**Gosr1 – Golgi SNAP receptor complex member 1, Rattus norvegicus**

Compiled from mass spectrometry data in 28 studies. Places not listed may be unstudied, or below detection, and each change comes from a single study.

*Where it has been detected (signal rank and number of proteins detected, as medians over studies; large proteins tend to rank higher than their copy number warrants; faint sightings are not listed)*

  cultured neuronal cells | no. 1700 of 6300 (1 study)
  bone marrow mesenchymal stromal cells | no. 2600 of 7300 (1 study)
  INS-1 cells | no. 2200 of 5000 (1 study)
  INS-1 832/13 cells | no. 1900 of 3200 (1 study)
  medial prefrontal cortex | no. 2200 of 4500 (1 study)
  liver | no. 2600 of 5900 (2 studies, 1800 to 3400)
  INS-1E cells | no. 2700 of 6300 (2 studies, 1600 to 3800)
  RCS cells | no. 2100 of 3400 (1 study)
  astrocytes | no. 2200 of 3700 (1 study)
  prostate | no. 2300 of 3900 (1 study)
  kidney | no. 3300 of 7600 (2 studies, 3100 to 3600)
  heart | no. 3100 of 6500 (2 studies, 2500 to 3800)
  atrial cardiomyocytes | no. 2600 of 4400 (1 study)
  cardiomyocytes | no. 2800 of 4700 (2 studies, 2100 to 3400)
  submandibular gland | no. 2900 of 4700 (1 study)
  spermatids | no. 2800 of 4200 (1 study)
  NR8383 cells | no. 3800 of 6000 (1 study)
  primitive heart tube | no. 4200 of 7100 (1 study)
  neurointermediate lobe of pituitary | no. 4400 of 7400 (2 studies)
  heart primordium | no. 4400 of 7200 (1 study)
  hippocampus | no. 4800 of 8500 (2 studies, 4600 to 5000)
  frontal cortex | no. 4500 of 6700 (1 study)

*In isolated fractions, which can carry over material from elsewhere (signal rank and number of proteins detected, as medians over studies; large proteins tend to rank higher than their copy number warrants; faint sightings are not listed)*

  INS-1E cells, membranes | no. 2200 of 9300 (1 study)

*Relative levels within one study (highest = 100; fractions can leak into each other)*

  fractions of INS-1E cells: membranes 100, whole 48, nucleus 28, cytoplasm 5

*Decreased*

  3 days of differentiation vs undifferentiated myoblasts [membrane-enriched fraction of rat L6 myoblast cell line differentiated into myotubes]: 1.3× (n=3)
  7-day myotubes vs undifferentiated myoblasts [membrane-enriched fraction of rat L6 myoblast cell line differentiated into myotubes]: 1.5× (n=3)

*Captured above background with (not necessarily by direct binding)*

  UV crosslinking vs no UV, after pacSph labelling [streptavidin pull-downs of pacSph-labelled sphingolipid-protein complexes from Sgpl1-knockout rat Ins1E cells]: 9.2× (n=4, technical repeats)

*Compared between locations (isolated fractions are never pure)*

  cytoplasm vs total lysate [Rattus norvegicus INS-1E cells]: 16× lower (n=3)
  membrane fraction vs total lysate [Rattus norvegicus INS-1E cells]: 1.7× higher (n=3)
  nucleus vs total lysate [Rattus norvegicus INS-1E cells]: 1.8× lower (n=3)